**Homo sapiens ATF6B – Cyclic AMP-dependent transcription factor ATF-6 beta**

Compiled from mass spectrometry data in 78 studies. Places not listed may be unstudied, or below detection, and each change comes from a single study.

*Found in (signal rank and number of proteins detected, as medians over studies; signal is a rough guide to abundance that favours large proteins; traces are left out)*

skeletal muscle fibers [no. 1300 of 3200 (1 study)]
THP-1 cells [no. 2300 of 4400 (3 studies, 2200 to 2500)]
breast [no. 3200 of 7300 (1 study)]
MFM223 and MDA-MB-231 cells [no. 3100 of 6900 (1 study)]
Flp-In T-REx 293 cells [no. 3500 of 8300 (1 study)]
THP-1 macrophages [no. 2900 of 5600 (1 study)]
OCI-Ly1 cells [no. 3500 of 7900 (1 study)]
HL-60 cells [no. 3200 of 5600 (2 studies, 3100 to 3200)]
head and neck squamous cell carcinoma tumor [no. 4200 of 9200 (1 study)]
MDA-MB-231 cells [no. 4400 of 9300 (2 studies, 3600 to 5100)]
CD4+ T cells [no. 4000 of 7700 (1 study)]
KYSE-270 cells [no. 4400 of 8300 (1 study)]
HEK293 cells [no. 4600 of 8700 (5 studies, 1200 to 6900)]
KBM-7 cells [no. 4300 of 7500 (1 study)]
EBC-1 cells [no. 4300 of 7100 (1 study)]
H441 cells [no. 4700 of 7700 (2 studies, 4300 to 5000)]
iPSC-derived cardiomyocytes [no. 5600 of 11000 (1 study)]
PANC-1 cells [no. 5000 of 8500 (2 studies, 4300 to 5600)]
hepatic stellate cells [no. 4400 of 6400 (1 study)]
IMR-90 cells [no. 4800 of 7500 (1 study)]
T-REx-293 cells [no. 5500 of 8900 (1 study)]
lymphoma cell lines [no. 5600 of 9100 (1 study)]
HEK293T cells [no. 5500 of 8500 (3 studies, 3800 to 6000)]
TT cells [no. 5400 of 8100 (1 study)]
Jurkat cells [no. 5600 of 8800 (2 studies, 5400 to 5900)]
iPSC-derived macrophages [no. 5800 of 9100 (1 study)]
Huh7 cells [no. 6300 of 11000 (1 study)]
MDA-MB-468 cells [no. 6400 of 11000 (1 study)]
OVCAR-3 cells [no. 5800 of 8700 (2 studies, 5100 to 6400)]
1321N1 cells [no. 6600 of 11000 (1 study)]
D283 Med cells [no. 6200 of 9600 (1 study)]
SK-MEL-28 cells [no. 6700 of 11000 (1 study)]
HCT116 cells [no. 7300 of 11000 (1 study)]

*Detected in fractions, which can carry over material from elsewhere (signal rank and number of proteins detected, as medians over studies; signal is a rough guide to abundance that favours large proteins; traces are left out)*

iPSC-derived cardiomyocytes, culture medium [no. 320 of 1500 (1 study)]
blood plasma, depleted of abundant proteins [no. 400 of 2000 (2 studies, 120 to 670)]
LS1034 cells, culture medium [no. 1700 of 5700 (1 study)]

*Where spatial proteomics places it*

endoplasmic reticulum [HEK293 cells, THP-1 cells]

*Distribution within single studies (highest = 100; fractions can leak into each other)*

HCC1187 cells 100, HCC1937 cells 84, BT-549 cells 80, HCC70 cells 68, down to SK-BR-3 cells 37
HCC38 cells 100, T47D cells 58, CAL-51 cells 54, MCF7 cells 51, down to MDA-MB-157 cells 33
MDA-MB-231 cells 100, MDA-MB-468 cells 76, HCC1937 cells 74, BT-549 cells 74, down to HCC1599 cells 54
fractions of HEK293T cells: REEP5-positive ER membrane vesicles 100, microsomes 29, whole 22
fractions of MDA-MB-231 cells: motile vesicles 100, large extracellular vesicles 43, blebbisomes 40, small extracellular vesicles 11

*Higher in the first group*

microsatellite stable colorectal cancer vs healthy colon, in newly synthesized secreted proteins in culture medium of patient-derived colon organoids: 11× (n=3)
AOX expression in COX6B1 knockout vs COX6B1 knockout, in human HEK293 cells: 1.8× (n=3)
ATP5F1B knockout vs wild type, in human HEK293 cells: 1.6× (n=3)
chronic heat stress 39 °C for 1 day vs 37 °C, wild type, in human HEK293T cells: 4× (n=3)
chronic heat stress 39 °C for 4 days vs 37 °C, wild type, in human HEK293T cells: 5.9× (n=3)
chronic heat stress 39 °C for 1 day vs 37 °C, Hsp90α knockout, in human HEK293T cells: 4.2× (n=3)
chronic heat stress 39 °C for 4 days vs 37 °C, Hsp90α knockout, in human HEK293T cells: 6.9× (n=3)
RSL3 vs vehicle (DMSO), in human HT-1080 fibrosarcoma cells: 1.4× (n=3)
8 uM Bortezomib (4 h) vs untreated, proliferative cells, in human IMR90 lung fibroblasts: 1.8× (n=4)
8 uM Bortezomib (4 h) vs untreated, senescent cells, in human IMR90 lung fibroblasts: 1.9× (n=4)
day 4 vs day 0 of neuronal differentiation, in H9 human embryonic stem cells differentiating into induced neurons by NGN2 induction: 1.4× (n=2)
day 6 vs day 0 of neuronal differentiation, in H9 human embryonic stem cells differentiating into induced neurons by NGN2 induction: 1.7× (n=2)
day 8 vs day 0 of neuronal differentiation, in H9 human embryonic stem cells differentiating into induced neurons by NGN2 induction: 2.4× (n=2)
day 10 vs day 0 of neuronal differentiation, in H9 human embryonic stem cells differentiating into induced neurons by NGN2 induction: 2.3× (n=2)
day 12 vs day 0 of neuronal differentiation, in H9 human embryonic stem cells differentiating into induced neurons by NGN2 induction: 2.3× (n=2)
day 17 of differentiation vs day 0, in human induced pluripotent stem cells differentiated into keratinocytes in culture: 1.6× (n=5)
wild-type FLI1 overexpression vs empty vector, in human MEG-01 megakaryoblastic cells: 1.6× (n=4)
100 nM carfilzomib (4 h) vs DMSO, in human OPM2 multiple myeloma cells: 1.4× (n=3)
3 nM carfilzomib (16 h) vs DMSO, in human OPM2 multiple myeloma cells: 1.5× (n=3)
10 µM TCBPA vs DMSO (8 days), in in vitro differentiated human SGBS adipocytes: 1.8× (n=4)
tRNALeu(TAA) transfection vs no tRNA, both with 100 nM camptothecin, in human TOV-112D ovarian cancer cells treated with transfection reagent: 1.5× (n=3)

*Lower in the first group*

influenza A virus infection (18 h) vs mock, in human A549 cells: quantified only in mock (n=3)
cisplatin vs dimethylformamide vehicle, in human A549 lung carcinoma cells: 2.1× (n=5)
triple-negative breast tumor vs matched adjacent non-tumor tissue, in surgically resected breast tissue from patients with triple-negative breast cancer: 2.8× (n=9)
p53 and p62 double knockdown vs control shRNA, in cultured human cancer cells carrying mutant p53 R273H: 2.4× (n=2)
covalent PIN1 inhibitor CL71 vs DMSO, in cultured human cells: 1.4× (n=2)
gefitinib-resistant HCC827/GR vs parental HCC827, in human HCC827 lung adenocarcinoma cells: quantified only in HCC827 parental (n=3)
auxin-induced UPF1 depletion (15 h) vs DMSO, in human HCT116 cells with auxin-inducible degron-tagged UPF1: 1.5× (n=5)
auxin-induced UPF1 depletion (24 h) vs DMSO, in human HCT116 cells with auxin-inducible degron-tagged UPF1: 2.2× (n=4)
DMAC1 knockout vs wild type, in human HEK293T cells: quantified only in wild type (n=3)
MLN4924 vs DMSO in complete medium, in human HEK293T cells: 2.6× (n=4)
narciclasine (24 h) vs DMSO, in human HMC3 microglial cells: 5.5× (n=3)
DMAG-17 (3 days) vs untreated, in proliferative early-passage human IMR90 lung fibroblasts: 1.9× (n=3)
iPSC 201B7 vs parental dermal fibroblasts, in human induced pluripotent stem cells 201B7 vs human dermal fibroblasts HDF1388 in culture: 1.6× (n=3)
CDS2 knockout vs control sgRNA, in human K562 leukemia cells: 2.1× (n=4)
imatinib-resistant ImR vs parental K562, both drug-free, in human K562 chronic myeloid leukemia cells and their imatinib-resistant derivative ImR: 1.4× (n=4)
wheldone (1 µM, 24 h) vs DMSO, in human OV231 ovarian cancer cells: 1.6× (n=3)
PRLX-93936 (500 nM, 6 h) vs DMSO, in human PANC-1 pancreatic cancer cells: 2× (n=2)
PRLX-93936 (500 nM, 10 h) vs DMSO, in human PANC-1 pancreatic cancer cells: 1.9× (n=3)
day 18 vs day 0 of neuronal induction, 3D culture, in human ReNcell neural stem cells differentiated into neurons: 1.4× (n=2)
hypoxia vs normoxia, both at pH 6.4, in human SW1222 colorectal cancer cells: 3× (n=3)

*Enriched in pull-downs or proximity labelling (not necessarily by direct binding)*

HA-calnexin pull-down vs HA tag alone, mock-infected, in anti-HA pull-downs from human A549 cells constitutively expressing HA-tagged proteins: quantified only in CNX mock (n=4)
nanoparticle set A enrichment vs no nanoparticles, in human cerebrospinal fluid peptides in the flow-through of mixed-mode anion exchange glycopeptide enrichment: 6.4× (n=2)
biotinylated glycoproteins vs non-biotinylated background, parental cells, in culture medium of human 293T cells: quantified only in PAR secretome (n=4)
biotinylated glycoproteins vs non-biotinylated background, TECPR2 mutant cells, in culture medium of human 293T cells: quantified only in MUT secretome (n=4)
TurboID-TMEM120A vs TurboID-NES, in streptavidin pull-downs from ER membrane fractions of human HEK293T cells treated with oleic acid: 6.9× (n=3)
wild-type envelope pull-down vs control pull-down, in anti-FLAG pull-downs from human Huh7 cells expressing FLAG-tagged dengue virus envelope protein: quantified only in Huh7 WT E (n=3)
APEX2-ULK1-K46I vs APEX2 alone, both tethered to mitochondria, in APEX2 proximity-labelling streptavidin pull-downs from human U2OS Flp-In T-REx cells expressing mitochondria-anchored FRB-FIS1: 3.8× (n=3)

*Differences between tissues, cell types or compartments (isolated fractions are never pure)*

MoVes vs small EVs, in extracellular vesicles from human MDA-MB-231 breast cancer cells: 9.8× higher (n=3)

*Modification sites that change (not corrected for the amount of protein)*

S89 and/or S93 phosphorylation (Q99941): vvDD-IL2 vaccinia virus infection vs mock, in human PANC-1 pancreatic carcinoma cells: 1.3× lower (n=4)